# TRIM9, Tripartite motif-containing protein 5, Macaca fascicularis

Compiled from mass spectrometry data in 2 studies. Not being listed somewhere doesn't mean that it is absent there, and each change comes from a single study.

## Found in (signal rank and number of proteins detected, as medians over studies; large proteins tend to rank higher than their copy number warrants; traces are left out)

* cerebral cortex  no. 2300 of 5300 (1 study)
* spinal cord  no. 2400 of 5200 (1 study)

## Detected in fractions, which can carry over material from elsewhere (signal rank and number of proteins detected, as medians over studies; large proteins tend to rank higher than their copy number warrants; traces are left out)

* cerebral cortex, synaptosomes  no. 1700 of 7900 (1 study)